**ptsH – Phosphocarrier protein HPr in Pseudomonas aeruginosa**

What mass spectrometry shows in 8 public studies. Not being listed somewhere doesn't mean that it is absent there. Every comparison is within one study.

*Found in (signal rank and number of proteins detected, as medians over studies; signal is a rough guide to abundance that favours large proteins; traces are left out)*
* cultured cells [rank 1700 of 3800 (5 studies, 1200 to 2600)]
* cultured cells (Pseudomonas aeruginosa with Pseudomonas phage WCHPA-P1) [rank 1700 of 3400 (1 study)]
* cultured cells (Pseudomonas aeruginosa with Pseudomonas phage phiKZ) [rank 1700 of 2700 (1 study)]

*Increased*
* hydrogen peroxide (2 h) vs untreated 2 h control, in Pseudomonas aeruginosa clinical isolate LESB58 grown in cation-adjusted Mueller-Hinton broth: 7.4-fold (n=4)
* oxaborole-resistant mutant 5 vs wild type, in Pseudomonas aeruginosa cultured in LB medium to early stationary phase: 3.1-fold (n=4)
* oxaborole-resistant mutant 7 vs wild type, in Pseudomonas aeruginosa cultured in LB medium to early stationary phase: 3.7-fold (n=4)
* oxaborole-resistant mutant 11 vs wild type, in Pseudomonas aeruginosa cultured in LB medium to early stationary phase: 3.1-fold (n=4)

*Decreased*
* 10 µM D3 vs DMSO, in Pseudomonas aeruginosa PAO1 cells: 1.9-fold (n=4)